## Synrg Synergin gamma in Mus musculus [Q5SV85]

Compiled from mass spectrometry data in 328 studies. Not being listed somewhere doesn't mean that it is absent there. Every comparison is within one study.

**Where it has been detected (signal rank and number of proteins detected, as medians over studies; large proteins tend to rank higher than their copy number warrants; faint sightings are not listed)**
* mast cells; no. 510 of 6600 (1 study)
* MIN6 cells; no. 890 of 8300 (1 study)
* MH22a cells; no. 1100 of 6300 (1 study)
* thalamus; no. 1500 of 8800 (1 study)
* cultured hippocampal neurons; no. 1300 of 4400 (1 study)
* lymph node T cells; no. 1600 of 7000 (1 study)
* nucleus accumbens; no. 1500 of 5400 (1 study)
* B cells; no. 1700 of 6800 (2 studies, 1300 to 2200)
* embryo head; no. 1900 of 7400 (1 study)
* reticulocytes; no. 1100 of 2500 (1 study)
* prefrontal cortex; no. 1700 of 5600 (4 studies, 1400 to 2400)
* induced regulatory T cells; no. 1500 of 3800 (1 study)
* striatum; no. 1900 of 5700 (7 studies, 640 to 2900)
* cortical neurons (Mus musculus with West Nile virus); no. 1700 of 4800 (1 study)
* forebrain; no. 2200 of 7600 (1 study)
* podocytes; no. 2100 of 7400 (1 study)
* colon epithelial cells; no. 1900 of 5800 (4 studies, 1200 to 2900)
* cortical neurons; no. 1900 of 5800 (6 studies, 840 to 3000)
* B16-F10 cells; no. 2200 of 7400 (1 study)
* midbrain; no. 1800 of 5100 (1 study)
* olfactory bulb; no. 1900 of 5200 (2 studies, 1500 to 2200)
* CD4+ T cells; no. 2200 of 7100 (5 studies, 1700 to 5000)
* hypothalamus; no. 2100 of 6200 (6 studies, 1500 to 3500)
* frontal cortex; no. 2000 of 5400 (2 studies, 1500 to 2500)
* bone marrow inflammatory monocytes; no. 2300 of 6700 (1 study)
* cerebellum; no. 2200 of 6000 (7 studies, 1500 to 4000)
* MutuDC cells; no. 2300 of 6400 (1 study)
* embryonic cerebral cortex; no. 2300 of 6200 (2 studies, 2200 to 2400)
* testis; no. 2700 of 8400 (5 studies, 1500 to 5500)
* brain; no. 2200 of 5900 (31 studies, middle half 1600 to 2600)
* hippocampus; no. 2100 of 5000 (28 studies, middle half 1800 to 2700)
* naive CD4+ T cells; no. 2000 of 4500 (1 study)
* immortalized bone marrow-derived macrophages; no. 2000 of 4400 (1 study)
* glomeruli; no. 2900 of 9700 (1 study)
* pancreatic islets; no. 2600 of 7200 (4 studies, 1800 to 3400)
* Th2 cells; no. 2600 of 7200 (2 studies, 1900 to 3200)
* cortex; no. 2200 of 5400 (2 studies, 2000 to 2500)
* cerebral cortex; no. 2500 of 6500 (10 studies, middle half 1800 to 3000)
* blood progenitor cells; no. 2800 of 8300 (1 study)
* activated splenocytes; no. 2200 of 5000 (1 study)
* liver sinusoidal endothelial cells; no. 2500 of 6500 (1 study)
* ML-1 cells; no. 2600 of 7000 (1 study)
* spermatocytes; no. 2600 of 7000 (1 study)
* bone marrow-derived macrophages; no. 2600 of 7100 (4 studies, 1500 to 4000)
* spleen B cells; no. 2400 of 5900 (2 studies, 2200 to 2600)
* dentate gyrus; no. 1900 of 3800 (2 studies, 1500 to 2400)
* round spermatids; no. 2500 of 6100 (2 studies, 1700 to 3200)
* neocortex; no. 2300 of 5100 (1 study)
* primary neurons; no. 3100 of 9200 (1 study)
* activated B cells; no. 2900 of 7800 (2 studies, 2700 to 3000)
* natural killer cells; no. 2200 of 4600 (1 study)
* 1-cell embryo; no. 1600 of 2500 (1 study)
* spermatogonia; no. 2800 of 7300 (1 study)
* oocytes; no. 2000 of 3700 (1 study)
* dentate gyrus granule cell layer; no. 2100 of 3700 (1 study)
* activated CD4+ T cells; no. 2300 of 4800 (1 study)
* lung fibroblasts; no. 2900 of 7100 (1 study)
* mini-oocytes; no. 2600 of 6000 (1 study)
* retina; no. 2400 of 4800 (7 studies, 1000 to 3100)
* full-grown oocytes; no. 2100 of 3800 (2 studies, 2000 to 2200)
* femur; no. 2700 of 6200 (1 study)
* spleen; no. 3000 of 7500 (7 studies, 1600 to 4900)
* hippocampal CA pyramidal cell layer; no. 2100 of 3800 (1 study)
* pelvis; no. 2700 of 6100 (1 study)
* intestine; no. 3100 of 7600 (3 studies, 2800 to 4000)
* hepatocytes; no. 2800 of 5800 (2 studies, 2500 to 3000)
* neural retina; no. 2900 of 6200 (2 studies, 1900 to 3900)
* kidney; no. 2800 of 6000 (11 studies, middle half 2400 to 4100)
* peritoneal exudate cells; no. 2500 of 4700 (1 study)
* NSC-34 cells; no. 2900 of 6300 (1 study)
* ventral tegmental area; no. 2100 of 3200 (1 study)
* lung adenocarcinoma cells; no. 2800 of 5500 (1 study)
* peritoneal mast cells; no. 2600 of 4700 (1 study)
* spinal cord; no. 2200 of 3500 (3 studies, 1300 to 4300)
* ovary; no. 3100 of 6900 (2 studies, 2500 to 3700)
* NIH-3T3 cells; no. 2900 of 5700 (3 studies, 2700 to 4500)
* liver; no. 3000 of 6100 (28 studies, middle half 2300 to 3600)
* hippocampal neurons; no. 3300 of 7300 (2 studies, 2600 to 3900)
* corpus callosum; no. 2700 of 5100 (2 studies, 2700 to 2800)
* mIMCD-3 cells; no. 2700 of 5100 (2 studies, 2700 to 2800)
* Ba/F3 cells; no. 2800 of 5300 (2 studies, 2700 to 3000)
* bone marrow pro/pre-B cells; no. 2500 of 4200 (1 study)
* sublingual gland; no. 2500 of 3900 (1 study)
* pancreas; no. 3400 of 7400 (2 studies, 3100 to 3700)
* heart; no. 2800 of 4800 (2 studies, 2600 to 3000)
* cytotoxic T cells; no. 3300 of 6600 (5 studies, 2700 to 3700)
* pancreatic cancer cells; no. 3500 of 7100 (1 study)
* forearm bone; no. 3300 of 6400 (1 study)
* IMG microglial cells; no. 3600 of 7700 (2 studies, 2000 to 5300)
* T cells; no. 3500 of 6800 (2 studies, 3100 to 3900)
* intestinal crypts; no. 2700 of 4100 (1 study)
* AML cells; no. 3300 of 5600 (1 study)
* colon; no. 4100 of 8800 (3 studies, 2900 to 5400)
* heart left ventricle; no. 3100 of 5000 (1 study)
* primary hepatocytes; no. 3100 of 4900 (2 studies, 2800 to 3400)
* colon epithelium (Mus musculus with Citrobacter rodentium); no. 3500 of 6300 (1 study)
* lung tumor; no. 3000 of 4400 (1 study)
* macrophages; no. 3300 of 5500 (2 studies, 3100 to 3600)
* LM3 cells; no. 3400 of 5800 (1 study)
* RAW264.7 cells; no. 3000 of 4500 (2 studies, 1800 to 4200)
* embryonic fibroblasts; no. 3700 of 6900 (6 studies, 2300 to 4800)
* microglia; no. 3500 of 6100 (6 studies, 2200 to 5000)
* neuroblastoma tumor; no. 4200 of 8200 (2 studies, 3300 to 5000)
* CD8+ T cells; no. 3800 of 6800 (9 studies, middle half 2900 to 4000)
* Hepa 1-6 cells; no. 4100 of 7800 (1 study)
* BV-2 cells; no. 3900 of 7100 (2 studies, 2600 to 5300)
* peritoneal macrophages; no. 3900 of 6800 (1 study)
* cortical astrocytes; no. 3800 of 6500 (1 study)
* lung; no. 3800 of 6500 (10 studies, middle half 3400 to 4500)
* brown adipose tissue; no. 3800 of 6300 (2 studies, 2500 to 5100)
* epididymal white adipose tissue; no. 3300 of 4800 (1 study)
* cultured microglia; no. 4000 of 7000 (1 study)
* thymus; no. 4300 of 7800 (3 studies, 2100 to 4800)
* small intestine; no. 3500 of 5200 (1 study)
* B16 cells; no. 3700 of 5600 (1 study)
* embryonic stem cells; no. 4200 of 7200 (3 studies, 4100 to 4800)
* skin fibroblasts; no. 3700 of 5400 (1 study)
* proximal colon; no. 3900 of 5900 (1 study)
* spinal cord neural stem cells; no. 3700 of 5400 (1 study)
* paw skin; no. 4300 of 6900 (2 studies, 4000 to 4500)
* kidney tubules; no. 4000 of 6100 (2 studies, 3500 to 4500)
* diaphragm; no. 4000 of 6100 (1 study)
* N9 microglia; no. 4100 of 6300 (1 study)
* subcutaneous white adipose tissue; no. 4300 of 6900 (2 studies, 3200 to 5400)
* fibroblasts; no. 4700 of 7900 (1 study)
* large intestine; no. 4600 of 7300 (1 study)
* dorsal root ganglion; no. 4800 of 7900 (3 studies, 3500 to 5300)
* distal colon; no. 4200 of 6000 (1 study)
* brain endothelial cells; no. 4400 of 6400 (2 studies, 3800 to 5000)
* gonadal white adipocytes; no. 4800 of 7600 (1 study)
* adipose tissue; no. 4500 of 6500 (1 study)
* intestinal epithelial cells; no. 4800 of 7300 (1 study)
* hepatoma cells; no. 5300 of 8600 (1 study)
* C2C12 cells; no. 4800 of 7200 (1 study)
* stomach; no. 5100 of 7700 (3 studies, 4700 to 5200)
* spinal cord macrophages; no. 5300 of 8400 (1 study)
* visceral adipose tissue; no. 5600 of 8700 (1 study)
* subcutaneous adipose tissue; no. 5600 of 8700 (1 study)
* kidney glomerulus; no. 5900 of 8800 (1 study)

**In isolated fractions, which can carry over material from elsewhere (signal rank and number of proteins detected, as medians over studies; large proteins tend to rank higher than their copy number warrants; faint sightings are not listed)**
* cerebral cortex, synaptoneurosomes; no. 1500 of 8600 (1 study)
* hippocampus, cytosol; no. 1700 of 7800 (1 study)
* cerebral cortex, cytosol; no. 2000 of 8200 (1 study)

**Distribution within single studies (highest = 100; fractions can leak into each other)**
* brain 100, kidney 61, liver 42
* brain 100, kidney 82, liver 55
* fractions of neural stem cells: whole 100, cytosol 76, nucleus 36

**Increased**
* Ant2 knockout vs wild type — CD8 T cells from spleen of mice — quantified only in Ant2 knockout (n=5)
* C. rodentium-attached vs non-attached cells, wild-type infection at 6 dpi — EpCAM+ colonic epithelial cells sorted from distal colon of C57BL/6 mice — 1.3-fold (n=3)
* Ctu1 knockout vs control, both with 50 nM rapamycin — mouse EPP2 pancreatic cancer cells with doxycycline-induced Cas9 — 1.7-fold (n=5)
* Elp3 knockout vs control, both with 50 nM rapamycin — mouse EPP2 pancreatic cancer cells with doxycycline-induced Cas9 — 1.6-fold (n=5)
* medium from Atg7 knockout adipocytes vs medium from wild type adipocytes, both on high-fat diet — medium conditioned for 24 h by gonadal white adipose tissue adipocytes from high-fat-diet-fed mice — 1.6-fold (n=4)
* ethanol vs untreated, in wild-type cells — mouse kidney medullary (KM) cells — 2.6-fold (n=3)
* E15.5 vs E14 — neocortex lysate of CD-1 mice — 1.6-fold (n=3)
* Ypel5 conditional knockout vs wild type — sorted blood reticulocytes of mice — 1.4-fold (n=3)
* Ube2h conditional knockout (Vav1-Cre) vs wild type — sorted blood reticulocytes of mice — 1.5-fold (n=3)
* Maea conditional knockout (Vav1-Cre) vs wild type — sorted blood reticulocytes of mice — 2.1-fold (n=2)

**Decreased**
* quizartinib (24 h) vs untreated — mouse Ba/F3 cells expressing FLT3-ITD with the insertion in the juxtamembrane domain — 1.6-fold (n=4)
* NMDA-induced chemical LTD vs untreated — primary cortical neurons cultured from E16.5 C57BL/6 mouse embryos — 1.4-fold (n=4)
* CYLD-deficient vs wild-type, day 3 of reprogramming — mouse embryonic fibroblasts and early iPSC colonies during reprogramming with Yamanaka factors — 2.1-fold (n=3)
* CYLD-deficient vs wild-type, day 4 of reprogramming — mouse embryonic fibroblasts and early iPSC colonies during reprogramming with Yamanaka factors — 2.5-fold (n=3)
* serum/LIF steady state vs 2iL ground state — mouse E14Tg2a embryonic stem cells — quantified only in 2iL ground state (n=3)
* epiblast-like stem cells (72 h) vs 2iL ground state — mouse E14Tg2a embryonic stem cells — quantified only in 2iL ground state (n=3)
* 2iL to serum/LIF for 1 day vs 2iL — mouse E14Tg2a embryonic stem cells — quantified only in 2iL ground state (n=3)
* 2iL to serum/LIF for 3 days vs 2iL — mouse E14Tg2a embryonic stem cells — quantified only in 2iL ground state (n=3)
* 2iL to serum/LIF for 7 days vs 2iL — mouse E14Tg2a embryonic stem cells — quantified only in 2iL ground state (n=3)
* heterozygous Chchd10 mutant knock-in vs wild type — heart tissue of mice — 1.5-fold (n=4)
* Slc6a6 (TauT) knockout vs wild type — Lin-negative leukemia stem cells sorted from spleens of leukemic mice — 1.8-fold (n=5)
* osmotic stress (sucrose 450 mosm/L, 24 h) vs control medium, both Bpgm knockdown — mouse embryonic fibroblast (MEF) cells — quantified only in siBPGM control (n=5)
* 8F mini-oocytes (day 21) vs in vivo fully grown oocytes — oocyte-like cells (mini-oocytes) induced in culture from mouse embryonic stem cells vs fully grown oocytes collected from ovaries of mice — 2.3-fold (n=3)
* 24 h 2D culture of primary hepatocytes vs whole liver — primary hepatocytes isolated from liver of adult male C57BL/6NTac mice and 2D-cultured vs liver of adult male C57BL/6NTac mice — 1.6-fold (n=8)

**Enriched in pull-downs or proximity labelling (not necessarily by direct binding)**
* SMNDC1 pull-down vs control pull-down — alpha-TC1.6 mouse pancreatic alpha cells — quantified only in SMNDC1 IP (n=2)
* astrocyte TurboID pull-down vs tdTomato control pull-down, both PBS-injected — streptavidin pull-downs of biotinylated proteins from cortex of adult mice with astrocyte-specific AAV expression — 7.2-fold (n=3)
* astrocyte TurboID pull-down vs tdTomato control pull-down, both LPS-injected — streptavidin pull-downs of biotinylated proteins from cortex of adult mice with astrocyte-specific AAV expression — 10-fold (n=3)
* TH-Cre;Rosa26-TurboID biotinylated-protein pull-down vs wild-type without TurboID — streptavidin pull-downs from brainstem of adult mice — 6.4-fold (n=3)
* TurboID-expressing cells vs untransduced cells, both with biotin and PBS — streptavidin pull-downs of biotinylated proteins from BV-2 mouse microglia expressing TurboID alone vs streptavidin pull-downs of biotinylated proteins from untransduced BV-2 mouse microglia — quantified only in TurboID PBS (n=3)
* PSD95 turboID vs no turboID — streptavidin pull-downs of biotinylated proteins from mouse cortical neurons — 6.7-fold (n=2)
* TGOLN BioID pull-down vs luciferase BioID control — BioID streptavidin pull-downs from cultured mouse cortical neurons — 2.2-fold (n=3)
* BirA*-Roquin-1 pull-down vs BirA* alone — streptavidin pull-downs of BirA*-fusion proximity labeling in mouse embryonic fibroblasts (MEFs) — 2.3-fold (n=4)
* PSD-targeted TurboID vs no TurboID — streptavidin pull-downs from somatosensory cortex of Tlx3-Cre mice (layer 5 IT neurons) — quantified only in Tlx3 PSD (n=2)
* PSD-targeted TurboID vs no TurboID — streptavidin pull-downs from somatosensory cortex of Sim1-Cre mice (layer 5 PT neurons) — quantified only in Sim1 PSD (n=2)
* Anxa1-Cre APEX2 pull-down vs Cre-negative control, Lrrk2 G2019S vehicle — streptavidin pull-downs of APEX2-biotinylated proteins from the striatum of adult mice with Anxa1-Cre-targeted dopamine axons — quantified only in G2019S vehicle (n=3)

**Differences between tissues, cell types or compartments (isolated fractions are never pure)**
* isolated brain endothelial cells vs full brain tissue — Mus musculus — 2.5-fold lower (n=4)
* dorsal spinal cord vs dorsal root ganglia — Mus musculus — 1.6-fold higher (n=6)
* kidney vs brain — Mus musculus — 1.7-fold lower (n=2)
* kidney vs liver, ZT4 — Mus musculus nuclear extract — 1.7-fold higher (n=3)
* kidney vs liver, ZT7 — Mus musculus nuclear extract — 2.2-fold higher (n=3)
* liver vs brain — Mus musculus — 2.4-fold lower (n=2)
* liver vs brain — Mus musculus — 1.8-fold lower (n=2)
* nucleus vs whole cell input — mouse neural stem cells — 2.8-fold lower (n=4)
* nucleus vs cytosol — mouse neural stem cells — 2.1-fold lower (n=4)

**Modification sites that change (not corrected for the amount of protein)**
* S1067 phosphorylation (Q5SV85): insulin (100 nM, 10 min) vs no insulin, in control cells — mouse 3T3-L1 adipocytes differentiated in culture — 2.6-fold higher (n=6)
* S1067 phosphorylation (Q5SV85): insulin (100 nM, 10 min) vs no insulin, in MPQ-treated cells — mouse 3T3-L1 adipocytes differentiated in culture — 2-fold higher (n=4)
* S1067 phosphorylation (Q5SV85): dexamethasone vs untreated, both unstimulated — mouse 3T3-L1 adipocytes differentiated in culture — 2.5-fold higher (n=4)
* S1067 phosphorylation (Q5SV85): TNF vs untreated, both unstimulated — mouse 3T3-L1 adipocytes differentiated in culture — 2-fold higher (n=4)
* S1067 phosphorylation (Q5SV85): antimycin A vs untreated, both unstimulated — mouse 3T3-L1 adipocytes differentiated in culture — 2-fold higher (n=4)
* S1067 phosphorylation (Q5SV85): JAK2 V617F vs wild-type JAK2, both untreated — mouse Ba/F3 pro-B cells expressing JAK2 — 1.8-fold lower (n=4)
* S1067 phosphorylation (Q5SV85): EPO vs untreated, wild-type JAK2 — mouse Ba/F3 pro-B cells expressing JAK2 — 1.6-fold higher (n=4)
* S1067 phosphorylation (Q5SV85): ruxolitinib and EPO vs EPO alone, wild-type JAK2 — mouse Ba/F3 pro-B cells expressing JAK2 — 2.2-fold lower (n=4)
* S1067 phosphorylation (Q5SV85): quizartinib (1.5 h) vs untreated — mouse Ba/F3 cells expressing FLT3-ITD with the insertion in the juxtamembrane domain — 2.6-fold lower (n=4)
* S1067 phosphorylation (Q5SV85): quizartinib (24 h) vs untreated — mouse Ba/F3 cells expressing FLT3-ITD with the insertion in the juxtamembrane domain — 1.8-fold lower (n=4)
* S1067 phosphorylation (Q5SV85): high KCl (56 mM, 5 min) vs low KCl (5.6 mM, 5 min) — cultured hippocampal neurons from mouse embryos (DIV21) — 1.3-fold lower (n=4)
* S1067 phosphorylation (Q5SV85): 450 mOsm/l medium vs 350 mOsm/l control, both at 37 °C — quiescent primary lung fibroblasts from mice, grown to confluence in culture — 1.4-fold higher (n=2)
* S1067 phosphorylation (Q5SV85): Fgfr2 lacking exon 18 overexpression vs GFP — mouse NMuMG mammary epithelial cells stably expressing the indicated construct — 1.6-fold lower (n=4)
* S1067 phosphorylation (Q5SV85): Fgfr2 lacking exon 18 vs full-length Fgfr2 — mouse NMuMG mammary epithelial cells stably expressing the indicated construct — 1.7-fold lower (n=4)
* S1079 phosphorylation (Q5SV85): MEK inhibitor vs DMSO — mouse Ba/F3 pro-B cells expressing JAK2 V617F — quantified only in MEK inhibitor (n=4)
* S1090 phosphorylation (UID48115): 1 Gy X-rays vs unirradiated, 5 min after irradiation — mouse IB10 embryonic stem cells — 2.1-fold lower (n=6)
* S467 phosphorylation (Q5SV85): high KCl (56 mM, 5 min) vs low KCl (5.6 mM, 5 min) — cultured hippocampal neurons from mouse embryos (DIV21) — 1.9-fold higher (n=4)
* S471 phosphorylation (Q5SV85): high KCl (56 mM, 5 min) vs low KCl (5.6 mM, 5 min) — cultured hippocampal neurons from mouse embryos (DIV21) — 2-fold higher (n=4)
* S576 phosphorylation (Q5SV85): ruxolitinib and EPO vs EPO alone, wild-type JAK2 — mouse Ba/F3 pro-B cells expressing JAK2 — 1.8-fold lower (n=4)
* S576 phosphorylation (Q5SV85): Ybx1 shRNA knockdown vs non-targeting shRNA — mouse Ba/F3 pro-B cells expressing JAK2 V617F — 1.9-fold lower (n=4)
* S576 phosphorylation (Q5SV85): quizartinib (24 h) vs untreated — mouse Ba/F3 cells expressing FLT3-ITD with the insertion in the tyrosine kinase domain — 3.2-fold lower (n=4)
* S576 phosphorylation (Q5SV85): 4OHT induction of cRAF-ErT2 (2 h) vs non-induced, both with DMSO — Erk1-knockout, Erk2-null mouse embryonic stem cells expressing analogue-sensitive Erk2 Q103A and inducible cRAF-ErT2 — 2.5-fold higher (n=3)
* S576 phosphorylation (Q5SV85): high KCl (56 mM, 5 min) vs low KCl (5.6 mM, 5 min) — cultured hippocampal neurons from mouse embryos (DIV21) — 2.2-fold lower (n=4)
* S744 phosphorylation (Q5SV85): 32 °C vs 37 °C, both in 350 mOsm/l medium — quiescent primary lung fibroblasts from mice, grown to confluence in culture — 1.8-fold lower (n=2)
* S801 phosphorylation (Q5SV85): TrkC D240A;D242A knock-in vs wild type — cortex of 4-6 week-old mice — 1.3-fold lower (n=4)
* S804 phosphorylation (Q5SV85): chronic insulin vs untreated, both insulin-stimulated — mouse 3T3-L1 adipocytes differentiated in culture — 1.8-fold higher (n=4)
* S804 phosphorylation (Q5SV85): HBSS starvation (1 h) vs fed DMEM, in ULK1-re-expressing cells — ULK1/ULK2 double knockout mouse embryonic fibroblasts — 1.8-fold higher (n=5)
* S809 phosphorylation (Q5SV85): MEK inhibitor vs DMSO — mouse Ba/F3 pro-B cells expressing JAK2 V617F — quantified only in MEK inhibitor (n=4)
* S809 phosphorylation (Q5SV85): Ybx1 shRNA knockdown vs non-targeting shRNA — mouse Ba/F3 pro-B cells expressing JAK2 V617F — 1.9-fold higher (n=4)
* S814 phosphorylation (Q5SV85): Ybx1 shRNA knockdown vs non-targeting shRNA — mouse Ba/F3 pro-B cells expressing JAK2 V617F — 1.6-fold higher (n=4)
* S844 phosphorylation (Q5SV85): JAK2 V617F vs wild-type JAK2, both untreated — mouse Ba/F3 pro-B cells expressing JAK2 — 2.1-fold higher (n=4)
* S904 phosphorylation (UID118808): 0.1 Gy X-rays vs unirradiated, 4 h after irradiation — mouse IB10 embryonic stem cells — 1.5-fold lower (n=6)
* S974 phosphorylation (Q5SV85): chronic insulin vs untreated, both insulin-stimulated — mouse 3T3-L1 adipocytes differentiated in culture — 2.8-fold higher (n=4)
* S974 phosphorylation (Q5SV85): TNF vs untreated, both insulin-stimulated — mouse 3T3-L1 adipocytes differentiated in culture — 1.5-fold higher (n=4)
* S974 phosphorylation (Q5SV85): antimycin A vs untreated, both insulin-stimulated — mouse 3T3-L1 adipocytes differentiated in culture — 2.4-fold higher (n=4)
* S974 phosphorylation (Q5SV85): chronic insulin vs untreated, both unstimulated — mouse 3T3-L1 adipocytes differentiated in culture — 1.9-fold higher (n=4)
* S974 phosphorylation (Q5SV85): antimycin A vs untreated, both unstimulated — mouse 3T3-L1 adipocytes differentiated in culture — 2.1-fold higher (n=4)
* S974 phosphorylation (Q5SV85): high KCl (56 mM, 5 min) vs low KCl (5.6 mM, 5 min) — cultured hippocampal neurons from mouse embryos (DIV21) — 1.6-fold lower (n=4)
* S998 phosphorylation (Q5SV85): JAK2 V617F vs wild-type JAK2, both untreated — mouse Ba/F3 pro-B cells expressing JAK2 — 1.7-fold higher (n=4)
* S998 phosphorylation (Q5SV85): EPO vs untreated, wild-type JAK2 — mouse Ba/F3 pro-B cells expressing JAK2 — 1.6-fold higher (n=4)
* S998 phosphorylation (Q5SV85): ruxolitinib and EPO vs EPO alone, wild-type JAK2 — mouse Ba/F3 pro-B cells expressing JAK2 — 1.6-fold lower (n=4)
* S998 phosphorylation (Q5SV85): 30 min of epiblast-like cell induction vs untreated — mouse embryonic stem cells (E14TG2a) differentiated towards epiblast-like cells — 3.7-fold higher (n=4)
* S998 and/or T1008 phosphorylation (Q5SV85): 32 °C vs 37 °C, both in 350 mOsm/l medium — quiescent primary lung fibroblasts from mice, grown to confluence in culture — 1.7-fold higher (n=2)